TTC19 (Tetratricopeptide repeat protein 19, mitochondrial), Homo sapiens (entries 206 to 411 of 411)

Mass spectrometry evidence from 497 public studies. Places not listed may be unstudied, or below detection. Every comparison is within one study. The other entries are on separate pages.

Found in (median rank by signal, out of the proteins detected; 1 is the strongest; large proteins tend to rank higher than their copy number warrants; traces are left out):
- cerebral organoids; no. 4000 of 7200 (4 studies, 2900 to 4600)
- temporal cortex; no. 3400 of 5300 (1 study)
- breast tumor; no. 3500 of 5700 (2 studies, 3000 to 4100)
- Panc 10.05 cells; no. 3500 of 5500 (1 study)
- medulloblastoma; no. 4100 of 7700 (2 studies, 3200 to 5000)
- bile duct; no. 3200 of 4600 (1 study)
- gastric cancer cell lines; no. 4100 of 7500 (1 study)
- U-87 MG cells; no. 4200 of 7900 (2 studies, 3800 to 4600)
- IMR-90 cells; no. 4300 of 8100 (1 study)
- liver metastasis; no. 4000 of 7000 (1 study)
- HEK293 Flp-In cells; no. 4400 of 8400 (1 study)
- SEM cells; no. 4300 of 8100 (1 study)
- SUM159PT cells; no. 4000 of 7200 (1 study)
- MOLM-13 cells; no. 3900 of 6600 (2 studies, 2500 to 5200)
- osteosarcoma cells; no. 4000 of 7100 (1 study)
- MM.1S cells; no. 4000 of 6900 (4 studies, 3700 to 4000)
- A-498 cells; no. 4100 of 7400 (1 study)
- MV4-11 cells; no. 4100 of 7400 (3 studies, 3700 to 4600)
- PC-3 cells; no. 4100 of 7200 (6 studies, 910 to 4600)
- MDA-MB-468 cells; no. 3900 of 6700 (3 studies, 3900 to 4200)
- THP-1 macrophages; no. 3800 of 6300 (2 studies, 3100 to 4500)
- kidney endothelial cells; no. 4400 of 8500 (1 study)
- bone marrow mesenchymal stem cells; no. 4000 of 7100 (1 study)
- A549 cells (Homo sapiens with Simian adenovirus Y25 with Severe acute respiratory syndrome coronavirus 2); no. 3900 of 6400 (1 study)
- foreskin fibroblasts; no. 4600 of 9000 (1 study)
- cardiac endothelial cells; no. 4400 of 8400 (1 study)
- lung endothelial cells; no. 4500 of 8500 (1 study)
- Flp-In 293 cells; no. 4200 of 7700 (1 study)
- dermal microvascular endothelial cells; no. 4000 of 6700 (2 studies, 3800 to 4200)
- DKFZ-BT40 cells; no. 3700 of 5600 (1 study)
- A549 cells (Homo sapiens with Influenza B virus); no. 3600 of 5300 (1 study)
- prostate cancer organoids; no. 4100 of 7100 (1 study)
- SW1463 cells; no. 4600 of 8600 (1 study)
- A375 cells; no. 3900 of 6100 (11 studies, middle half 3400 to 4400)
- THP-1 macrophages (Homo sapiens with Vaccinia virus); no. 4200 of 7200 (1 study)
- iPSC-derived microglia; no. 4100 of 6700 (2 studies, 3700 to 4400)
- LX-2 cells; no. 4300 of 7300 (2 studies, 4100 to 4400)
- HUVEC; no. 4600 of 8500 (3 studies, 4300 to 5100)
- MDA-MB-231-LM2 cells; no. 3700 of 5600 (1 study)
- pancreatic tumor; no. 4400 of 7600 (1 study)
- skin; no. 3600 of 5200 (1 study)
- K029A cells; no. 4000 of 6300 (1 study)
- SH-SY5Y cells; no. 4700 of 8400 (6 studies, 3500 to 5900)
- DAOY cells; no. 4300 of 7000 (1 study)
- cerebral cortex; no. 3800 of 5600 (1 study)
- Huh7 cells; no. 4400 of 7400 (7 studies, 2400 to 6100)
- cultured breast cell line; no. 4200 of 6900 (1 study)
- A431 cells; no. 4600 of 8000 (2 studies, 4000 to 5200)
- induced hepatocytes; no. 3900 of 5900 (1 study)
- neurons; no. 3900 of 5800 (1 study)
- SW620 cells; no. 4200 of 6800 (3 studies, 2900 to 4300)
- cancer-associated fibroblasts; no. 4100 of 6400 (1 study)
- NCI-H929 cells; no. 4700 of 8500 (1 study)
- SK-BR-3 cells; no. 3800 of 5600 (1 study)
- ME-1 cells; no. 3900 of 5800 (1 study)
- PLB-985 cells; no. 4000 of 5900 (1 study)
- HMy2.C1R cells; no. 4600 of 7700 (1 study)
- SW1990 cells; no. 4400 of 7000 (1 study)
- HaCaT cells (Homo sapiens with Human alphaherpesvirus 1); no. 4000 of 5800 (1 study)
- OECM-1 cells; no. 4300 of 6700 (1 study)
- osteoblasts; no. 4400 of 7100 (1 study)
- blood outgrowth endothelial cells; no. 4800 of 8300 (1 study)
- H460 cells; no. 4200 of 6500 (1 study)
- EOL-1 cells; no. 4000 of 5900 (1 study)
- mesenchymal stem cells; no. 4600 of 7500 (1 study)
- kidney tubulointerstitium; no. 4300 of 6800 (1 study)
- double-positive cells; no. 4000 of 5800 (1 study)
- Ramos cells; no. 4300 of 6600 (1 study)
- microglia; no. 4500 of 7200 (1 study)
- PEO1 cells; no. 4200 of 6300 (1 study)
- 2-cell embryo; no. 4200 of 6100 (1 study)
- SK-N-BE(2) cells; no. 4600 of 7600 (1 study)
- ovarian tumor; no. 5000 of 8900 (1 study)
- SKM-1 cells; no. 4100 of 6000 (1 study)
- MEG-01 cells; no. 4600 of 7300 (2 studies, 4400 to 4800)
- HMC3 cells; no. 4800 of 8100 (2 studies)
- CD8+ CAR-T cells; no. 4300 of 6400 (1 study)
- EBC-1 cells; no. 4500 of 7100 (1 study)
- melanoma; no. 4700 of 7400 (2 studies, 4400 to 4900)
- SNU-423 cells; no. 4400 of 6600 (1 study)
- liver endothelial cells; no. 5000 of 8400 (1 study)
- endothelial colony forming cells; no. 5000 of 8300 (1 study)
- HT-29 cells; no. 5100 of 8600 (2 studies)
- BLM cells; no. 4800 of 7700 (1 study)
- MFM223 and MDA-MB-231 cells; no. 4600 of 6900 (1 study)
- PSN1 cells; no. 5200 of 8900 (1 study)
- aortic endothelial cells; no. 5200 of 8600 (1 study)
- medulloblastoma tumor; no. 5100 of 8300 (1 study)
- liver sinusoidal endothelial cells; no. 4700 of 6800 (1 study)
- OCI-Ly1 cells; no. 5000 of 7900 (1 study)
- mesangial cells; no. 4700 of 6800 (1 study)
- LPS141 cells; no. 5200 of 8200 (1 study)
- brain endothelial cells; no. 5200 of 8500 (1 study)
- NCI-H1975 cells; no. 5100 of 7900 (1 study)
- HFFF-TERT fibroblasts (Homo sapiens with Human betaherpesvirus 5); no. 5000 of 7800 (1 study)
- pancreatic islets; no. 4800 of 6900 (1 study)
- articular chondrocytes; no. 4900 of 7200 (1 study)
- 1BR3-hTERT cells; no. 5000 of 7400 (1 study)
- SK-MEL-147 cells; no. 5200 of 8000 (1 study)
- iPSC-derived astrocytes (Homo sapiens with JC polyomavirus); no. 5100 of 7600 (1 study)
- JJN-3 cells; no. 5700 of 8400 (1 study)
- U2OS cells; no. 5900 of 9000 (2 studies, 5100 to 6600)
- NCI-H2030 cells; no. 5500 of 7900 (1 study)
- trophectoderm-like cells; no. 5800 of 8600 (1 study)
- iPSC-derived macrophages; no. 6100 of 9100 (1 study)
- KCNR cells; no. 6100 of 8700 (1 study)
- Mast97 cells; no. 6100 of 8700 (1 study)

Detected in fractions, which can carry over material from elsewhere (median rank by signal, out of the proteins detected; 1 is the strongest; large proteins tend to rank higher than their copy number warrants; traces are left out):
- HEK293 cells, mitochondria; no. 660 of 3100 (4 studies, 140 to 820)
- HAP1 cells, mitochondria; no. 630 of 2700 (1 study)

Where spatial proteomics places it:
- mitochondrion; NCI-H2009 cells, NCI-H727 cells, Flp-In 293 cells, MRC-5 cells, fibroblasts, HFFF2 cells, liver, HEK293 cells, SGBS adipocytes, iNeurons, iPSC-CMs, A549 cells

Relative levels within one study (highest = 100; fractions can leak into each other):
- biliary tract cancer cell lines 100, prostate cancer cell lines 90, endometrium cancer cell lines 70, pleura cancer cell lines 66, down to thyroid cancer cells 28
- HCC1419 cells 100, BT-20 cells 21, CAL-51 cells 21, MCF7 cells 20, down to HCC38 cells 17
- embryoid bodies 100, embryonic stem cells 77, foreskin fibroblasts 46
- SK-MEL-1 cells 100, A375 cells 82, SK-MEL-3 cells 80, SH-4 cells 78, down to G-361 cells 29
- TT cells 100, KYSE-270 cells 58, SU.86.86 cells 49, COR-L24 cells 25
- Jurkat cells 100, HEK293T cells 86, CAL-33 cells 63, SK-N-AS cells 23
- HCT116 cells 100, HEK293T cells 85, RPE1 cells 50, U2OS cells 16
- HuH-6 cells 100, HLF cells 92, HepG2 cells 69, HLE cells 43, down to SNU-182 cells 6
- SK-MEL-2 cells 100, MCF7 cells 80, Jurkat cells 77, K562 cells 62, down to NCI-H2030 cells 29
- LNCaP cells 100, K562 cells 43, RKO cells 33, HEK293 cells 29, down to U2OS cells 3
- Huh-6 cells 100, HLF cells 92, HepG2 cells 69, HLE cells 43, down to SNU-182 cells 6
- NOMO-1 cells 100, K562 cells 55, MOLM-16 cells 50
- fractions of MDA-MB-231 cells: motile vesicles 100, blebbisomes 54, large extracellular vesicles 16, small extracellular vesicles 2

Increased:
- 6 Gy irradiation (48 h) vs untreated, in PBRM1 knockout cells — human 1BR3-hTERT immortalized fibroblasts — 1.7x (n=2)
- 22Rv1 prostate cancer cells vs benign RWPE-1 cells, both in MEM — human 22Rv1 prostate cancer cells vs human RWPE-1 benign prostate epithelial cells — 1.9x (n=3)
- DZNep vs vehicle, SARS-CoV-2 infected — human A549-ACE2 cells — 1.6x (n=4)
- EBV infection (2 days) vs uninfected — primary B cells isolated from human peripheral blood and cultured — 1.6x (n=3)
- EBV infection (4 days) vs uninfected — primary B cells isolated from human peripheral blood and cultured — 1.8x (n=3)
- EBV infection (7 days) vs uninfected — primary B cells isolated from human peripheral blood and cultured — 2x (n=3)
- EBV infection (14 days) vs uninfected — primary B cells isolated from human peripheral blood and cultured — 1.8x (n=3)
- Torin vs DMSO — cultured human cells (FamB set) — 1.4x (n=4)
- STM METTL3 inhibitor vs DMSO — cultured human cells — 1.3x (n=4)
- narciclasine (24 h) vs DMSO — human HMC3 microglial cells — 1.7x (n=3)
- serum starvation (0.01% FBS, 1 day) vs complete medium — proliferative early-passage human IMR90 lung fibroblasts — 1.5x (n=3)
- Ngn2-induced neurons (18 days) vs hiPSCs — human hiPSC-derived Ngn2-induced neurons vs human hiPSCs — 2.6x (n=2)
- iPSC 201B7 vs parental dermal fibroblasts — human induced pluripotent stem cells 201B7 vs human dermal fibroblasts HDF1388 in culture — 4.2x (n=3)
- day 60 vs day 5 of maturation, cTnC D65A mutant — human iPSC-derived cardiomyocytes — 2.1x (n=3)
- MYC-CCNT1 modRNA vs mock transfection, 48 h — human pluripotent stem cell-derived 2D cardiomyocytes — 1.5x
- day 14 of neuronal differentiation vs undifferentiated iPSCs — human KOLF2.1J iPSCs differentiated into neurons in culture — 2x (n=5)
- day 21 of neuronal differentiation vs undifferentiated iPSCs — human KOLF2.1J iPSCs differentiated into neurons in culture — 2.2x (n=5)
- day 5 vs day 3 of doxycycline-induced NGN3 differentiation — human NGN3-inducible iPSC-derived neurons (NGN3m line) differentiated in culture — 1.6x (n=3)
- day 7 of differentiation vs day 0 iPSCs — human Ff-I01 iPSCs differentiated into hepatocyte-like cells in 2D culture — 1.5x (n=3)
- day 11 of differentiation vs day 0 iPSCs — human Ff-I01 iPSCs differentiated into hepatocyte-like cells in 2D culture — 1.4x (n=3)
- day 13 of differentiation vs day 0 iPSCs — human Ff-I01 iPSCs differentiated into hepatocyte-like cells in 2D culture — 1.5x (n=3)
- day 17 of differentiation vs day 0 iPSCs — human Ff-I01 iPSCs differentiated into hepatocyte-like cells in 2D culture — 2x (n=2)
- erdafitinib-resistant vs parental — human JMSU1 bladder cancer cells — 1.6x (n=3)
- chronic BRAF-inhibitor resistant vs parental, both DMSO-treated — human K029A melanoma cells — 1.7x (n=3)
- differentiation day 1 (24 h) vs proliferating myoblasts (day -1) — immortalized human KM155C25 skeletal muscle satellite cells — 1.3x (n=3)
- differentiation day 2 (48 h) vs proliferating myoblasts (day -1) — immortalized human KM155C25 skeletal muscle satellite cells — 1.7x (n=3)
- differentiation day 3 (72 h) vs proliferating myoblasts (day -1) — immortalized human KM155C25 skeletal muscle satellite cells — 2x (n=3)
- differentiation day 4 (96 h) vs proliferating myoblasts (day -1) — immortalized human KM155C25 skeletal muscle satellite cells — 2.2x (n=3)
- hepatocellular carcinoma tumor vs adjacent non-tumor tissue — liver tissue from patients with hepatocellular carcinoma — 1.9x (n=124)
- LNCaP prostate cancer cells vs benign RWPE-1 cells, both in MEM — human LNCaP prostate cancer cells vs human RWPE-1 benign prostate epithelial cells — 3.3x (n=3)
- STARD7 shRNA knockdown vs control shRNA — human MCF7 breast cancer cells — 1.8x (n=3)
- DOT1L inhibitor plus EZH2 inhibitor vs DMSO — human OCI-Ly18 diffuse large B cell lymphoma cells — 1.5x (n=4)
- PC3 prostate cancer cells vs benign RWPE-1 cells, both in MEM — human PC3 prostate cancer cells vs human RWPE-1 benign prostate epithelial cells — 1.6x (n=3)
- differentiated vs undifferentiated, wild type — human SH-SY5Y neuroblastoma cells — 1.9x (n=3)
- heterozygous USP7 knockout vs wild type, undifferentiated — human SH-SY5Y neuroblastoma cells — 2.7x (n=3)
- differentiation for 10 days vs undifferentiated, wild type — human SH-SY5Y neuroblastoma cells — 2.8x (n=3)
- MVA infection (12 h) vs mock-infected (12 h) — PMA-differentiated human THP-1 macrophages — 1.3x (n=2)
- MVA infection with cytosine arabinoside (12 h) vs mock-infected (12 h) — PMA-differentiated human THP-1 macrophages — 1.3x (n=2)
- TA shRNA knockdown vs no knockdown, both with doxycycline for 9 days — human WaGa Merkel cell carcinoma cells — 2.1x (n=3)

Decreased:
- CR-1-31-B (10 nM, 36 h) vs DMSO — human A375 melanoma cells — 1.8x (n=4)
- CR-1-31-B (10 nM, 36 h) vs DMSO — BRAF-inhibitor-resistant human A375R melanoma cells selected with PLX4032 — 1.8x (n=4)
- TGS1 knockdown vs control shRNA — human acute myeloid leukaemia cells — 1.8x (n=3)
- SARS-CoV-2 infection vs mock, both vehicle-treated — primary normal human bronchial epithelial cells (NHBE) grown in culture — quantified only in mock vehicle (n=6)
- SARS-CoV-2 infection (24 h) vs mock — human Calu-3 cells — 1.3x (n=3)
- Toxoplasma gondii infection vs uninfected — cultured human cells — quantified only in uninfected (n=6)
- Alzheimer's disease (Braak 4-6) vs non-demented controls (Braak 0-3) — frontal cortex tissue homogenates from human donors — 1.7x (n=30)
- BRG1 knockout after 8 months vs early time point — human HCT116 colorectal cancer cells — 1.7x (n=2)
- doxycycline-induced SPG7 E409Q vs uninduced (DMSO) — human HEK cells with inducible His-tagged SPG7 — 1.6x (n=5)
- chronic heat stress 39 °C for 1 day vs 37 °C, wild type — human HEK293T cells — 1.5x (n=3)
- chronic heat stress 39 °C for 4 days vs 37 °C, Hsp90α knockout — human HEK293T cells — 1.6x (n=3)
- abasic-modified miR-34a vs negative control siRNA — human HEK293T cells — 1.3x (n=5)
- HNF4A DNA-binding domain deletion vs wild type, at day 16 — immature hepatocytes (day 16 of differentiation) derived from human embryonic stem cells — quantified only in Day 16 WT (n=4)
- simvastatin (25 µM, 48 h) vs vehicle control — human HepG2 cells — quantified only in control (n=3, technical repeats)
- MERS-CoV infection (24 h) vs mock — human Huh7 hepatoma cells — 1.4x (n=3)
- day 6 vs day 0 of neuronal differentiation — H9 human embryonic stem cells differentiating into induced neurons by NGN2 induction — 1.4x (n=2)
- day 7 of neuronal induction vs undifferentiated iPSCs — human iPSC-derived cells carrying doxycycline-inducible NGN2, cultured feeder-free — 1.7x (n=3)
- day 14 of neuronal induction vs undifferentiated iPSCs — human iPSC-derived cells carrying doxycycline-inducible NGN2, cultured feeder-free — 1.9x (n=3)
- lesional vs non-lesional skin of psoriasis patients — laser-microdissected inner epidermis (excluding stratum corneum) of human skin biopsies — 1.6x (n=8)
- lesional psoriasis skin vs healthy control skin — laser-microdissected inner epidermis (excluding stratum corneum) of human skin biopsies — 1.5x (n=8)
- day 7 of neuronal differentiation vs undifferentiated iPSCs — human KOLF2.1J iPSCs differentiated into neurons in culture — 11x (n=5)
- day 3 vs day 0 of doxycycline-induced NGN3 differentiation — human NGN3-inducible iPSC-derived neurons (NGN3m line) differentiated in culture — 1.9x (n=3)
- aortic valve stenosis vs mitral valve regurgitation — left ventricular myocardial tissue of human adults — 1.7x (n=17)
- day 8 vs day 0 of neuronal induction, 2D culture — human ReNcell neural stem cells differentiated into neurons — 1.4x (n=2)
- day 3 vs day 0 of neuronal induction, 3D culture — human ReNcell neural stem cells differentiated into neurons — 1.5x (n=2)
- day 8 vs day 0 of neuronal induction, 3D culture — human ReNcell neural stem cells differentiated into neurons — 2.1x (n=2)
- day 18 vs day 0 of neuronal induction, 3D culture — human ReNcell neural stem cells differentiated into neurons — 1.8x (n=2)
- 48 h after enzymatic dissociation vs undissociated monolayer — human induced pluripotent stem cell-derived retinal pigment epithelium monolayers — 1.3x (n=3)
- DON plus prostratin vs untreated — human U1 promonocytic cells latently infected with HIV-1 — 1.3x (n=3)
- temozolomide for 6 days vs untreated — human U251 glioblastoma cells under continuous temozolomide treatment — 1.7x (n=5)
- DON plus prostratin vs untreated — human U937 promonocytic cells — 1.3x (n=3)

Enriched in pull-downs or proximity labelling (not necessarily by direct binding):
- COA7-Flag pull-down vs wild-type control pull-down, galactose medium — anti-FLAG pull-downs from DSP cross-linked human cultured cells — quantified only in COA7-Flag galactose (n=3)
- PHB2-BirA*-Flag pull-down vs BirA*-Flag alone — streptavidin pull-downs from human cultured cells expressing BirA*-Flag fusions — 15x (n=3)
- anti-SSBP1 antibody vs control IgG — antibody-guided proximity-labeling pull-downs from human HEK293T cells — quantified only in SSBP1 antibody (n=3)
- anti-TOMM20 antibody vs control IgG — antibody-guided proximity-labeling pull-downs from human HEK293T cells — 10x (n=3)
- AFG3L2-His pull-down vs cells without His-tagged bait — anti-His pull-downs from human HEK293T Flp-In T-REx cells after DSP cross-linking and digitonin lysis — 7.6x (n=4)
- AFG3L2 E408Q-His pull-down vs cells without His-tagged bait — anti-His pull-downs from human HEK293T Flp-In T-REx cells after DSP cross-linking and digitonin lysis — 8.1x (n=4)

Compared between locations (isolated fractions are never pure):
- membrane/organelle fraction vs cytosol, resting cells — Homo sapiens CD4+ T cells — 2.5x higher (n=3)
- FOXJ1-positive vs FOXJ1-negative epithelium — laser-microdissected epithelial cells from human fallopian tube lesions and high-grade serous carcinoma — 1.6x lower (n=25)
- foreskin fibroblasts vs H9 embryonic stem cells — Homo sapiens — 1.7x lower (n=3)
- foreskin fibroblasts vs HS980 embryonic stem cells — Homo sapiens — 1.7x lower (n=3)
- MoVes vs small EVs — extracellular vesicles from human MDA-MB-231 breast cancer cells — 43x higher (n=3)
- nucleus vs whole cell input — human neural stem cells — 1.7x lower (n=4)
- nucleus vs cytosol — human neural stem cells — 1.7x lower (n=4)